**LACTB Uncharacterized protein in Gallus gallus**

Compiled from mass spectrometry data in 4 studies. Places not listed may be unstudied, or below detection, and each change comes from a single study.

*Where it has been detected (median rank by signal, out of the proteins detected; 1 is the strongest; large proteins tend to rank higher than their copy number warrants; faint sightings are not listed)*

• liver  #1700 of 5300 (1 study)
• DT40 cells  #3900 of 6100 (1 study)
• chondrogenic micromass culture  #4100 of 5900 (1 study)

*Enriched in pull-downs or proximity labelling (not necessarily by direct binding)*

• anti-GFP pull-down of PCM1-GFP vs IgG control pull-down, in STIL knockout cells [pull-downs of centriolar satellites from sucrose gradient fractions of chicken STIL knockout DT40 cells expressing PCM1-GFP]: quantified only in anti-GFP PCM1 (n=4)
• anti-GFP pull-down of PCM1-GFP vs IgG control pull-down, in CEP152 knockout cells [pull-downs of centriolar satellites from sucrose gradient fractions of chicken CEP152 knockout DT40 cells expressing PCM1-GFP]: quantified only in anti-GFP PCM1 (n=3)

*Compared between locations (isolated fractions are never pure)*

• migrasomes (trypsin) vs cell body [Gallus gallus embryo cells]: 2-fold higher (n=2)